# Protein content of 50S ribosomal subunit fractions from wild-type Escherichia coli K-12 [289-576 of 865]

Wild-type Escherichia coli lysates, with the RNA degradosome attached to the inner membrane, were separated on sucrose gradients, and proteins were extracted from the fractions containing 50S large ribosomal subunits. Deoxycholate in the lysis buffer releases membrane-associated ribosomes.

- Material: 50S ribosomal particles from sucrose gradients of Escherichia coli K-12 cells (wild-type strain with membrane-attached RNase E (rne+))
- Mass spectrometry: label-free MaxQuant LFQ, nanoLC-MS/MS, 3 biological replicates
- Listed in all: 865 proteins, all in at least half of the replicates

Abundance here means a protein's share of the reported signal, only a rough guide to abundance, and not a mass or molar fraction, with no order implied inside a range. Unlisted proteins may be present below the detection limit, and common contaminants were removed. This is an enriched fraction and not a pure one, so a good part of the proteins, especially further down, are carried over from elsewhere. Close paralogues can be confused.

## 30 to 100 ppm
symbol	description	usual location
acnB	Aconitate hydratase B	
acpP	Acyl carrier protein	cytoplasm
adk	Adenylate kinase	cytoplasm
ahpF	Alkyl hydroperoxide reductase subunit F	
aldA	Lactaldehyde dehydrogenase	
apt	Adenine phosphoribosyltransferase	cytoplasm
argS	Arginine--tRNA ligase	cytoplasm
artP	Arginine transport ATP-binding protein ArtP	cell inner membrane
atpB	ATP synthase subunit a	cell inner membrane
atpC	ATP synthase epsilon chain	cell inner membrane
bfr	Bacterioferritin	
can	Carbonic anhydrase 2	
clpP	ATP-dependent Clp protease proteolytic subunit	cytoplasm
crp	DNA-binding transcriptional dual regulator CRP	
cspE	Cold shock-like protein CspE	cytoplasm
cydC	Glutathione/L-cysteine transport system ATP-binding/permease protein CydC	cell inner membrane
cysK	Cysteine synthase A	
dapD	2,3,4,5-tetrahydropyridine-2,6-dicarboxylate N-succinyltransferase	cytoplasm
deaD	ATP-dependent RNA helicase DeaD	cytoplasm
deoB	Phosphopentomutase	cytoplasm
dld	Quinone-dependent D-lactate dehydrogenase	cell inner membrane
eda	KHG/KDPG aldolase	cytoplasm
efp	Elongation factor P	cytoplasm
elbB	Glyoxalase ElbB	
eptC	Phosphoethanolamine transferase EptC	cell inner membrane
exbD	Biopolymer transport protein ExbD	cell inner membrane
fabG	3-oxoacyl-[acyl-carrier-protein] reductase FabG	
fabZ	3-hydroxyacyl-[acyl-carrier-protein] dehydratase FabZ	cytoplasm
fbaB	Fructose-bisphosphate aldolase class 1	cytoplasm
fecE	Fe(3+) dicitrate transport ATP-binding protein FecE	cell inner membrane
ffh	Signal recognition particle protein	cytoplasm
fkpA	FKBP-type peptidyl-prolyl cis-trans isomerase FkpA	periplasm
fldA	Flavodoxin 1	
frdA	Fumarate reductase flavoprotein subunit	cell inner membrane
frr	Ribosome-recycling factor	cytoplasm
fruK	1-phosphofructokinase	
ftsY	Signal recognition particle receptor FtsY	cell inner membrane and cytoplasm
ftsZ	Cell division protein FtsZ	cytoplasm
gabT	4-aminobutyrate aminotransferase GabT	
glf	UDP-galactopyranose mutase	
glgA	Glycogen synthase	
glmM	Phosphoglucosamine mutase	
glnP	Glutamine transport system permease protein GlnP	cell inner membrane
glnS	Glutamine--tRNA ligase	cytoplasm
gltA	Citrate synthase	
glyA	Serine hydroxymethyltransferase	cytoplasm
glyQ	Glycine--tRNA ligase alpha subunit	cytoplasm
gpmI	2,3-bisphosphoglycerate-independent phosphoglycerate mutase	
groES	Co-chaperonin GroES	cytoplasm
hemL	Glutamate-1-semialdehyde 2,1-aminomutase	cytoplasm
hisS	Histidine--tRNA ligase	cytoplasm
hns	DNA-binding protein H-NS	cytoplasm and nucleoid
hslU	ATP-dependent protease ATPase subunit HslU	cytoplasm
htpG	Chaperone protein HtpG	cytoplasm and cell inner membrane
hupA	DNA-binding protein HU-alpha	cytoplasm and nucleoid
katE	Catalase HPII	cytoplasm
katG	Catalase-peroxidase	
kdsA	2-dehydro-3-deoxyphosphooctonate aldolase	cytoplasm
lgt	Phosphatidylglycerol--prolipoprotein diacylglyceryl transferase	cell inner membrane
loiP	Metalloprotease LoiP	cell outer membrane
lolB	Outer-membrane lipoprotein LolB	cell outer membrane
lptF	Lipopolysaccharide export system permease protein LptF	cell inner membrane
lptG	Lipopolysaccharide export system permease protein LptG	cell inner membrane
maeB	NADP-dependent malic enzyme	
mdoG	Glucans biosynthesis protein G	periplasm
mdtE	Multidrug resistance protein MdtE	cell inner membrane
metK	S-adenosylmethionine synthase	cytoplasm
miaB	tRNA-2-methylthio-N(6)-dimethylallyladenosine synthase	cytoplasm
mlaE	Intermembrane phospholipid transport system permease protein MlaE	cell inner membrane
mscL	Large-conductance mechanosensitive channel	cell inner membrane
mukF	Chromosome partition protein MukF	cytoplasm and nucleoid
murG	UDP-N-acetylglucosamine--N-acetylmuramyl-(pentapeptide) pyrophosphoryl-undecaprenol N-acetylglucosamine transferase	cell inner membrane
nuoC	NADH-quinone oxidoreductase subunit C/D	cytoplasm and cell inner membrane
nuoG	NADH-quinone oxidoreductase subunit G	cytoplasm and cell inner membrane
nusG	Transcription termination/antitermination protein NusG	
ompC	Outer membrane porin C	cell outer membrane
ompX	Outer membrane protein X	cell outer membrane
paeA	Polyamine export protein	cell inner membrane
pckA	Phosphoenolpyruvate carboxykinase (ATP)	cytoplasm
pepB	Peptidase B	cytoplasm
pepQ	Xaa-Pro dipeptidase	
pgi	Glucose-6-phosphate isomerase	cytoplasm
pgm	Phosphoglucomutase	cytoplasm
pheS	Phenylalanine--tRNA ligase alpha subunit	cytoplasm
plaP	Low-affinity putrescine importer PlaP	cell inner membrane
potB	Spermidine/putrescine transport system permease protein PotB	cell inner membrane
potD	Spermidine/putrescine-binding periplasmic protein	periplasm
pqiB	Intermembrane transport protein PqiB	cell inner membrane
pqiC	Intermembrane transport lipoprotein PqiC	cell outer membrane
prc	Tail-specific protease	cell inner membrane
proW	Glycine betaine/proline betaine transport system permease protein ProW	cell inner membrane
rfbB	dTDP-glucose 4,6-dehydratase 1	
rfbC	dTDP-4-dehydrorhamnose 3,5-epimerase	
rlpA	Endolytic peptidoglycan transglycosylase RlpA	cell membrane
rna	Ribonuclease I	periplasm and cytoplasm
rnpA	Ribonuclease P protein component	
rsxC	Ion-translocating oxidoreductase complex subunit C	cell inner membrane
secB	Protein-export protein SecB	cytoplasm
secF	Protein translocase subunit SecF	cell inner membrane
secG	Protein-export membrane protein SecG	cell inner membrane
secY	Protein translocase subunit SecY	cell inner membrane
selA	L-seryl-tRNA(Sec) selenium transferase	cytoplasm
serS	Serine--tRNA ligase	cytoplasm
smpB	SsrA-binding protein	cytoplasm
speA	Biosynthetic arginine decarboxylase	periplasm
sspA	Stringent starvation protein A	
sucA	2-oxoglutarate dehydrogenase E1 component	
sucC	Succinate--CoA ligase [ADP-forming] subunit beta	
surA	Chaperone SurA	periplasm
talA	Transaldolase A	cytoplasm
tamB	Translocation and assembly module subunit TamB	cell inner membrane
tatB	Sec-independent protein translocase protein TatB	cell inner membrane
tolA	Tol-Pal system protein TolA	cell inner membrane
tpiA	Triosephosphate isomerase	cytoplasm
trxA	Thioredoxin 1	
tyrS	Tyrosine--tRNA ligase	cytoplasm
ubiE	Ubiquinone/menaquinone biosynthesis C-methyltransferase UbiE	cytoplasm
udp	Uridine phosphorylase	cytoplasm
upp	Uracil phosphoribosyltransferase	
uvrA	UvrABC system protein A	cytoplasm
ychF	Ribosome-binding ATPase YchF	
yebO	Uncharacterized protein YebO	cell membrane
yedD	Uncharacterized lipoprotein YedD	cell membrane
yeeZ	Protein YeeZ	
yfeY	Uncharacterized protein YfeY	
yfhM	Alpha-2-macroglobulin	cell inner membrane
yfiF	Uncharacterized tRNA/rRNA methyltransferase YfiF	
ygaM	Uncharacterized protein YgaM	cell inner membrane
ygdI	Uncharacterized lipoprotein YgdI	cell membrane
ygiQ	UPF0313 protein YgiQ	
yhiI	Uncharacterized protein YhiI	
yidA	Sugar phosphatase YidA	
ylaC	Inner membrane protein YlaC	cell inner membrane
zwf	Glucose-6-phosphate 1-dehydrogenase	

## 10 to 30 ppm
gene	description	usual location
accB	Biotin carboxyl carrier protein of acetyl-CoA carboxylase	
acnA	Aconitate hydratase A	
apbE	FAD:protein FMN transferase	cell inner membrane
arcA	Aerobic respiration control protein ArcA	cytoplasm
aroK	Shikimate kinase 1	cytoplasm
artJ	ABC transporter arginine-binding protein 1	periplasm
aspC	Aspartate aminotransferase	cytoplasm
carB	Carbamoyl phosphate synthase large chain	
cpdB	2',3'-cyclic-nucleotide 2'-phosphodiesterase/3'-nucleotidase	periplasm
cydD	Glutathione/L-cysteine transport system ATP-binding/permease protein CydD	cell inner membrane
cysS	Cysteine--tRNA ligase	cytoplasm
dcp	Dipeptidyl carboxypeptidase	cytoplasm
degP	Periplasmic serine endoprotease DegP	cell inner membrane
degS	Serine endoprotease DegS	cell inner membrane
deoC	Deoxyribose-phosphate aldolase	cytoplasm
dksA	RNA polymerase-binding transcription factor DksA	cytoplasm
dnaJ	Chaperone protein DnaJ	cytoplasm
dnaN	Beta sliding clamp	cytoplasm
dnaX	DNA polymerase III subunit tau	
dsbB	Disulfide bond formation protein B	cell inner membrane
dtpA	Dipeptide and tripeptide permease A	cell inner membrane
dxs	1-deoxy-D-xylulose-5-phosphate synthase	
emtA	Endo-type membrane-bound lytic murein transglycosylase A	cell outer membrane
engB	Probable GTP-binding protein EngB	
fabH	Beta-ketoacyl-[acyl-carrier-protein] synthase III	cytoplasm
fbp	Fructose-1,6-bisphosphatase class 1	cytoplasm
fdoI	Formate dehydrogenase, cytochrome b556(fdo) subunit	cell inner membrane
fklB	FKBP-type 22 kDa peptidyl-prolyl cis-trans isomerase	cytoplasm and periplasm
frdB	Fumarate reductase iron-sulfur subunit	cell inner membrane
fre	NAD(P)H-flavin reductase	
fruB	Multiphosphoryl transfer protein	cytoplasm
ftnA	Bacterial non-heme ferritin	cytoplasm
ftsN	Cell division protein FtsN	cell inner membrane
fur	Ferric uptake regulation protein	cytoplasm
gatY	D-tagatose-1,6-bisphosphate aldolase subunit GatY	
glmU	Bifunctional protein GlmU	cytoplasm
glnH	Glutamine-binding periplasmic protein	periplasm
glpK	Glycerol kinase	
glpQ	Glycerophosphodiester phosphodiesterase, periplasmic	periplasm
gltB	Glutamate synthase [NADPH] large chain	
gmhA	Phosphoheptose isomerase	cytoplasm
gmk	Guanylate kinase	cytoplasm
gor	Glutathione reductase	cytoplasm
gpt	Xanthine-guanine phosphoribosyltransferase	cell inner membrane
grxD	Glutaredoxin 4	cytoplasm
hchA	Protein/nucleic acid deglycase 1	cytoplasm
hemB	Delta-aminolevulinic acid dehydratase	
hemY	Protein HemY	cell inner membrane
hflD	High frequency lysogenization protein HflD	cytoplasm and cell inner membrane
hldE	Bifunctional protein HldE	
hpt	Hypoxanthine phosphoribosyltransferase	cytoplasm
hslO	33 kDa chaperonin	cytoplasm
hxpB	Hexitol phosphatase B	
kbl	2-amino-3-ketobutyrate coenzyme A ligase	
lolC	Lipoprotein-releasing system transmembrane protein LolC	cell inner membrane
lolD	Lipoprotein-releasing system ATP-binding protein LolD	cell inner membrane
lpoB	Penicillin-binding protein activator LpoB	cell outer membrane
lptC	Lipopolysaccharide export system protein LptC	cell inner membrane
lptD	LPS-assembly protein LptD	cell outer membrane
lpxB	Lipid-A-disaccharide synthase	
lpxD	UDP-3-O-(3-hydroxymyristoyl)glucosamine N-acyltransferase	
lysU	Lysine--tRNA ligase, heat inducible	cytoplasm
manY	PTS system mannose-specific EIIC component	cell inner membrane
map	Methionine aminopeptidase	
mlaB	Intermembrane phospholipid transport system binding protein MlaB	cytoplasm
mlaC	Intermembrane phospholipid transport system binding protein MlaC	periplasm
mltA	Membrane-bound lytic murein transglycosylase A	cell outer membrane
mltB	Membrane-bound lytic murein transglycosylase B	cell outer membrane
mltG	Endolytic murein transglycosylase	cell inner membrane
mnmG	tRNA uridine 5-carboxymethylaminomethyl modification enzyme MnmG	cytoplasm
mukE	Chromosome partition protein MukE	cytoplasm and nucleoid
murA	UDP-N-acetylglucosamine 1-carboxyvinyltransferase	cytoplasm
nagE	PTS system N-acetylglucosamine-specific EIICBA component	cell inner membrane
ndk	Nucleoside diphosphate kinase	cytoplasm
nfsA	Oxygen-insensitive NADPH nitroreductase	
nfsB	Oxygen-insensitive NAD(P)H nitroreductase	
nfuA	Fe/S biogenesis protein NfuA	
nlpI	Lipoprotein NlpI	cell membrane
nrdB	Ribonucleoside-diphosphate reductase 1 subunit beta	
nuoB	NADH-quinone oxidoreductase subunit B	cell inner membrane
nuoI	NADH-quinone oxidoreductase subunit I	cell inner membrane
nusB	Transcription antitermination protein NusB	
ompR	DNA-binding dual transcriptional regulator OmpR	cytoplasm
oppD	Oligopeptide transport ATP-binding protein OppD	cell inner membrane
oppF	Oligopeptide transport ATP-binding protein OppF	cell inner membrane
osmC	Peroxiredoxin OsmC	cytoplasm
osmY	Osmotically-inducible protein Y	periplasm
pcnB	Poly(A) polymerase I	cytoplasm and cell inner membrane
pfkA	ATP-dependent 6-phosphofructokinase isozyme 1	cytoplasm
pgl	6-phosphogluconolactonase	
polA	DNA polymerase I	
potC	Spermidine/putrescine transport system permease protein PotC	cell inner membrane
ppc	Phosphoenolpyruvate carboxylase	
ppiB	Peptidyl-prolyl cis-trans isomerase B	cytoplasm
prfC	Peptide chain release factor RF3	cytoplasm
prlC	Oligopeptidase A	
proX	Glycine betaine/proline betaine-binding periplasmic protein	periplasm
pspA	Phage shock protein A	cytoplasm and cell inner membrane
purB	Adenylosuccinate lyase	
purL	Phosphoribosylformylglycinamidine synthase	cytoplasm
purR	HTH-type transcriptional repressor PurR	
pykA	Pyruvate kinase II	
pyrC	Dihydroorotase	
raiA	Ribosome-associated inhibitor A	
rbsB	Ribose import binding protein RbsB	periplasm
rcsF	Outer membrane lipoprotein RcsF	cell outer membrane
ridA	2-iminobutanoate/2-iminopropanoate deaminase	cytoplasm
rimO	Ribosomal protein uS12 methylthiotransferase RimO	cytoplasm
rlhA	23S rRNA 5-hydroxycytidine C2501 synthase	
rlmE	Ribosomal RNA large subunit methyltransferase E	cytoplasm
rlmI	Ribosomal RNA large subunit methyltransferase I	cytoplasm
rnc	Ribonuclease 3	cytoplasm
rpiA	Ribose-5-phosphate isomerase A	
sdaB	L-serine dehydratase 2	
skp	Chaperone protein Skp	periplasm
slyD	FKBP-type peptidyl-prolyl cis-trans isomerase SlyD	cytoplasm
speB	Agmatinase	
ssb	Single-stranded DNA-binding protein	
sucD	Succinate--CoA ligase [ADP-forming] subunit alpha	
tatA	Sec-independent protein translocase protein TatA	cell inner membrane
tatC	Sec-independent protein translocase protein TatC	cell inner membrane
tdh	L-threonine 3-dehydrogenase	cytoplasm
tgt	Queuine tRNA-ribosyltransferase	
thiI	tRNA sulfurtransferase	cytoplasm
thyA	Thymidylate synthase	cytoplasm
tktB	Transketolase 2	
topB	DNA topoisomerase 3	
trmB	tRNA (guanine-N(7)-)-methyltransferase	
trpS	Tryptophan--tRNA ligase	cytoplasm
trxB	Thioredoxin reductase	cytoplasm
ubiJ	Ubiquinone biosynthesis accessory factor UbiJ	cytoplasm
udk	Uridine kinase	cytoplasm
waaF	Lipopolysaccharide heptosyltransferase 2	
wecE	dTDP-4-amino-4,6-dideoxygalactose transaminase	
wecF	TDP-N-acetylfucosamine:lipid II N-acetylfucosaminyltransferase	cell inner membrane
wrbA	NAD(P)H dehydrogenase (quinone)	
yadG	Uncharacterized ABC transporter ATP-binding protein YadG	
yahK	Aldehyde reductase YahK	
yajQ	Nucleotide-binding protein YajQ	
ybaL	Putative cation/proton antiporter YbaL	cell inner membrane
ybbO	Uncharacterized oxidoreductase YbbO	
ycaO	Ribosomal protein S12 methylthiotransferase accessory factor YcaO	
yceB	Uncharacterized lipoprotein YceB	cell membrane
yegH	UPF0053 protein YegH	cell membrane
ygfZ	tRNA-modifying protein YgfZ	cytoplasm
yggE	Uncharacterized protein YggE	
ygiM	Uncharacterized protein YgiM	membrane
yhgF	Protein YhgF	
yhjJ	Protein YhjJ	periplasm
yjeI	Uncharacterized protein YjeI	
yncE	Uncharacterized protein YncE	
yojI	ABC transporter ATP-binding/permease protein YojI	cell inner membrane
zntA	Zinc/cadmium/lead-transporting P-type ATPase	cell inner membrane
znuA	High-affinity zinc uptake system protein ZnuA	periplasm